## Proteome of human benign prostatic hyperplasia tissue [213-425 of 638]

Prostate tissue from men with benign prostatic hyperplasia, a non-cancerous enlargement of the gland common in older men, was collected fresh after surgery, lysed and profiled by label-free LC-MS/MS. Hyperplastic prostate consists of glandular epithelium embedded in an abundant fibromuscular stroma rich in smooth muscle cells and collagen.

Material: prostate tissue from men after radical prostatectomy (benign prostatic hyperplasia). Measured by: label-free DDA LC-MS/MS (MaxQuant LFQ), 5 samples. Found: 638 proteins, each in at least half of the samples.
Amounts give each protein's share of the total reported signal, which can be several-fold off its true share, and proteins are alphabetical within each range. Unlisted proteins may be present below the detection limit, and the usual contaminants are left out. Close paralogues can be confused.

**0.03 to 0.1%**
gene	accession	protein name
ADH5	P11766	Alcohol dehydrogenase class-3
CAVIN1	Q6NZI2	Caveolae-associated protein 1
GSTP1	P09211	Glutathione S-transferase P
HBD	P02042	Hemoglobin subunit delta
IDH2	P48735	Isocitrate dehydrogenase [NADP], mitochondrial
KANK2	Q63ZY3	KN motif and ankyrin repeat domain-containing protein 2
KRT19	P08727	Keratin, type I cytoskeletal 19
NCL	P19338	Nucleolin
OLFML3	Q9NRN5	Olfactomedin-like protein 3
PDLIM7	Q9NR12	PDZ and LIM domain protein 7
PLG	P00747	Plasminogen
SERPINC1	P01008	Antithrombin-III
TMSB4X	P62328	Thymosin beta-4
VASP	P50552	Vasodilator-stimulated phosphoprotein

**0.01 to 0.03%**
symbol	protein id	description
ABHD14B	Q96IU4	Putative protein-lysine deacylase ABHD14B
ACAT1	P24752	Acetyl-CoA acetyltransferase, mitochondrial
ACO2	Q99798	Aconitate hydratase, mitochondrial
ACTR1A	P61163	Alpha-centractin
AGR2	O95994	Anterior gradient protein 2 homolog
AHCY	P23526	Adenosylhomocysteinase
AKR1A1	P14550	Aldo-keto reductase family 1 member A1
AKR7A2	O43488	Aflatoxin B1 aldehyde reductase member 2
AMBP	P02760	Protein AMBP
ANP32A	P39687	Acidic leucine-rich nuclear phosphoprotein 32 family member A
ANXA4	P09525	Annexin A4
APEX1	P27695	DNA repair nuclease/redox regulator APEX1
APOA4	P06727	Apolipoprotein A-IV
ARCN1	P48444	Coatomer subunit delta
ARHGDIA	P52565	Rho GDP-dissociation inhibitor 1
ATP5F1EP2/ATP5F1E	Q5VTU8	ATP synthase subunit epsilon-like protein, mitochondrial
BASP1	P80723	Brain acid soluble protein 1
CA1	P00915	Carbonic anhydrase 1
CALU	O43852	Calumenin
CAPG	P40121	Macrophage-capping protein
CAPZA1	P52907	F-actin-capping protein subunit alpha-1
CAPZB	P47756	F-actin-capping protein subunit beta
CAVIN3	Q969G5	Caveolae-associated protein 3
CCT6A	P40227	T-complex protein 1 subunit zeta
CCT8	P50990	T-complex protein 1 subunit theta
CD9	P21926	CD9 antigen
CDC42	P60953	Cell division control protein 42 homolog
CFH	P08603	Complement factor H
CLU	P10909	Clusterin
CNDP2	Q96KP4	Cytosolic non-specific dipeptidase
COL12A1	Q99715	Collagen alpha-1(XII) chain
COL18A1	P39060	Collagen alpha-1(XVIII) chain
COL4A2	P08572	Collagen alpha-2(IV) chain
CORO1A	P31146	Coronin-1A
CORO1B	Q9BR76	Coronin-1B
COX6B1	P14854	Cytochrome c oxidase subunit 6B1
CPE	P16870	Carboxypeptidase E
CRYZ	Q08257	Quinone oxidoreductase
DBNL	Q9UJU6	Drebrin-like protein
DCXR	Q7Z4W1	L-xylulose reductase
DDAH1	O94760	N(G),N(G)-dimethylarginine dimethylaminohydrolase 1
DDAH2	O95865	Putative hydrolase DDAH2
DDT/DDTL	P30046	D-dopachrome decarboxylase
DDX39B/DDX39A	Q13838	Spliceosome RNA helicase DDX39B
DHX9	Q08211	ATP-dependent RNA helicase A
DLD	P09622	Dihydrolipoyl dehydrogenase, mitochondrial
DLST	P36957	Dihydrolipoyllysine-residue succinyltransferase component of 2-oxoglutarate dehydrogenase complex, mitochondrial
DPP4	P27487	Dipeptidyl peptidase 4
ECH1	Q13011	Delta(3,5)-Delta(2,4)-dienoyl-CoA isomerase, mitochondrial
ECHS1	P30084	Enoyl-CoA hydratase, mitochondrial
EEF1D	P29692	Elongation factor 1-delta
EIF3A	Q14152	Eukaryotic translation initiation factor 3 subunit A
EIF4B	P23588	Eukaryotic translation initiation factor 4B
EIF5A/EIF5A2/EIF5AL1	P63241	Eukaryotic translation initiation factor 5A-1
ELAVL1	Q15717	ELAV-like protein 1
F2	P00734	Prothrombin
FGB	P02675	Fibrinogen beta chain
FH	P07954	Fumarate hydratase, mitochondrial
FKBP4	Q02790	Peptidyl-prolyl cis-trans isomerase FKBP4
GAA	P10253	Lysosomal alpha-glucosidase
GANAB	Q14697	Neutral alpha-glucosidase AB
GATD3	P0DPI2	Glutamine amidotransferase-like class 1 domain-containing protein 3, mitochondrial
GLO1	Q04760	Lactoylglutathione lyase
GLUD1/GLUD2	P00367	Glutamate dehydrogenase 1, mitochondrial
GRHPR	Q9UBQ7	Glyoxylate reductase/hydroxypyruvate reductase
GSTO1	P78417	Glutathione S-transferase omega-1
H1-4/H1-3	P10412	Histone H1.4
HADHA	P40939	Trifunctional enzyme subunit alpha, mitochondrial
HADHB	P55084	Trifunctional enzyme subunit beta, mitochondrial
HIBCH	Q6NVY1	3-hydroxyisobutyryl-CoA hydrolase, mitochondrial
HNRNPA0	Q13151	Heterogeneous nuclear ribonucleoprotein A0
HNRNPH1	P31943	Heterogeneous nuclear ribonucleoprotein H
HNRNPH3	P31942	Heterogeneous nuclear ribonucleoprotein H3
HNRNPK	P61978	Heterogeneous nuclear ribonucleoprotein K
HNRNPR	O43390	Heterogeneous nuclear ribonucleoprotein R
HSD17B4	P51659	Peroxisomal multifunctional enzyme type 2
HSPA4	P34932	Heat shock 70 kDa protein 4
HSPA9	P38646	Stress-70 protein, mitochondrial
HSPE1	P61604	10 kDa heat shock protein, mitochondrial
IDH3A	P50213	Isocitrate dehydrogenase [NAD] subunit alpha, mitochondrial
ILK	Q13418	Scaffold protein ILK
IMMT	Q16891	MICOS complex subunit MIC60
ITGA1	P56199	Integrin alpha-1
ITGB1	P05556	Integrin beta-1
ITIH1	P19827	Inter-alpha-trypsin inhibitor heavy chain H1
ITIH2	P19823	Inter-alpha-trypsin inhibitor heavy chain H2
LAMA4	Q16363	Laminin subunit alpha-4
LAMB1	P07942	Laminin subunit beta-1
LCP1	P13796	Plastin-2
LDHA	P00338	L-lactate dehydrogenase A chain
LGALS3	P17931	Galectin-3
LYZ	P61626	Lysozyme C
MAOB	P27338	Amine oxidase [flavin-containing] B
MARCKS	P29966	Myristoylated alanine-rich C-kinase substrate
NANS	Q9NR45	N-acetylneuraminate-9-phosphate synthase
NDUFS3	O75489	NADH dehydrogenase [ubiquinone] iron-sulfur protein 3, mitochondrial
NES	P48681	Nestin
NME2/NME2P1	P22392	Nucleoside diphosphate kinase B
NONO	Q15233	Non-POU domain-containing octamer-binding protein
NUCB1	Q02818	Nucleobindin-1
NUCKS1	Q9H1E3	Nuclear ubiquitous casein and cyclin-dependent kinase substrate 1
PABPC1/PABPC3	P11940	Polyadenylate-binding protein 1
PAICS	P22234	Bifunctional phosphoribosylaminoimidazole carboxylase/phosphoribosylaminoimidazole succinocarboxamide synthetase
PDIA4	P13667	Protein disulfide-isomerase A4
PDLIM1	O00151	PDZ and LIM domain protein 1
PDLIM3	Q53GG5	PDZ and LIM domain protein 3
PDXK	O00764	Pyridoxal kinase
PGM1	P36871	Phosphoglucomutase-1
PGM5	Q15124	Phosphoglucomutase-like protein 5
PHB1	P35232	Prohibitin 1
PHGDH	O43175	D-3-phosphoglycerate dehydrogenase
PLA2G2A	P14555	Phospholipase A2, membrane associated
POSTN	Q15063	Periostin
PPP1R12A	O14974	Protein phosphatase 1 regulatory subunit 12A
PPP2R1A	P30153	Serine/threonine-protein phosphatase 2A 65 kDa regulatory subunit A alpha isoform
PRDX3	P30048	Thioredoxin-dependent peroxide reductase, mitochondrial
PSAP	P07602	Prosaposin
PSMA2	P25787	Proteasome subunit alpha type-2
PTBP1	P26599	Polypyrimidine tract-binding protein 1
PTGES3	Q15185	Prostaglandin E synthase 3
PTN	P21246	Pleiotrophin
RALY	Q9UKM9	RNA-binding protein Raly
RAN	P62826	GTP-binding nuclear protein Ran
RCN1	Q15293	Reticulocalbin-1
RDX	P35241	Radixin
RHOA	P61586	Transforming protein RhoA
RHOC	P08134	Rho-related GTP-binding protein RhoC
RNH1	P13489	Ribonuclease inhibitor
RPL11	P62913	Large ribosomal subunit protein uL5
RPL12	P30050	Large ribosomal subunit protein uL11
RPL23A	P62750	Large ribosomal subunit protein uL23
RPL3	P39023	Large ribosomal subunit protein uL3
RPS12	P25398	Small ribosomal subunit protein eS12
RPS17	P08708	Small ribosomal subunit protein eS17
RPS19	P39019	Small ribosomal subunit protein eS19
RPS2	P15880	Small ribosomal subunit protein uS5
RPS28	P62857	Small ribosomal subunit protein eS28
RPS5	P46782	Small ribosomal subunit protein uS7
RPS9	P46781	Small ribosomal subunit protein uS4
RRBP1	Q9P2E9	Ribosome-binding protein 1
RTCB	Q9Y3I0	RNA-splicing ligase RtcB homolog
SEC31A	O94979	Protein transport protein Sec31A
SEPTIN2	Q15019	Septin-2
SERBP1	Q8NC51	SERPINE1 mRNA-binding protein 1
SND1	Q7KZF4	Staphylococcal nuclease domain-containing protein 1
SOD3	P08294	Extracellular superoxide dismutase [Cu-Zn]
SPTBN1	Q01082	Spectrin beta chain, non-erythrocytic 1
SRSF3	P84103	Serine/arginine-rich splicing factor 3
SRSF7	Q16629	Serine/arginine-rich splicing factor 7
ST13/ST13P4/ST13P5	P50502	Hsc70-interacting protein
STIP1	P31948	Stress-induced-phosphoprotein 1
SYNCRIP	O60506	Heterogeneous nuclear ribonucleoprotein Q
TAGLN2	P37802	Transgelin-2
THUMPD1	Q9NXG2	THUMP domain-containing protein 1
TIMP1	P01033	Metalloproteinase inhibitor 1
TPSAB1/TPSB2	Q15661	Tryptase alpha/beta-1
TRIM28	Q13263	Transcription intermediary factor 1-beta
TUBB6	Q9BUF5	Tubulin beta-6 chain
TUFM	P49411	Elongation factor Tu, mitochondrial
YWHAB	P31946	14-3-3 protein beta/alpha
YWHAE	P62258	14-3-3 protein epsilon
YWHAH	Q04917	14-3-3 protein eta
YWHAQ	P27348	14-3-3 protein theta

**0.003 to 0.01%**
gene	protein id	protein name
AARS1	P49588	Alanine--tRNA ligase, cytoplasmic
ACLY	P53396	ATP-citrate synthase
ACO1	P21399	Cytoplasmic aconitate hydratase
AKAP12	Q02952	A-kinase anchor protein 12
ANXA11	P50995	Annexin A11
ATP5PO	P48047	ATP synthase peripheral stalk subunit OSCP, mitochondrial
BCAM	P50895	Basal cell adhesion molecule
C7	P10643	Complement component C7
CAPNS1	P04632	Calpain small subunit 1
CCT7	Q99832	T-complex protein 1 subunit eta
CMPK1	P30085	UMP-CMP kinase
COX5B	P10606	Cytochrome c oxidase subunit 5B, mitochondrial
EIF4H	Q15056	Eukaryotic translation initiation factor 4H
FSCN1	Q16658	Fascin
GDI2	P50395	Rab GDP dissociation inhibitor beta
HMGN1	P05114	Non-histone chromosomal protein HMG-14
HP1BP3	Q5SSJ5	Heterochromatin protein 1-binding protein 3
IGHM	P01871	Immunoglobulin heavy constant mu
LMNB1	P20700	Lamin-B1
PDHA1	P08559	Pyruvate dehydrogenase E1 component subunit alpha, somatic form, mitochondrial
RBP4	P02753	Retinol-binding protein 4
RPL18	Q07020	Large ribosomal subunit protein eL18
RPLP2	P05387	Large ribosomal subunit protein P2
RPS18	P62269	Small ribosomal subunit protein uS13
RRAS	P10301	Ras-related protein R-Ras
RTRAF	Q9Y224	RNA transcription, translation and transport factor protein
SELENBP1	Q13228	Methanethiol oxidase
SF3B2	Q13435	Splicing factor 3B subunit 2
SLMAP	Q14BN4	Sarcolemmal membrane-associated protein
SOD2	P04179	Superoxide dismutase [Mn], mitochondrial
SRSF6	Q13247	Serine/arginine-rich splicing factor 6
SSB	P05455	Lupus La protein
SUCLG1	P53597	Succinate--CoA ligase [ADP/GDP-forming] subunit alpha, mitochondrial
TINAGL1	Q9GZM7	Tubulointerstitial nephritis antigen-like
UQCRH	P07919	Cytochrome b-c1 complex subunit 6, mitochondrial
VDAC1	P21796	Non-selective voltage-gated ion channel VDAC1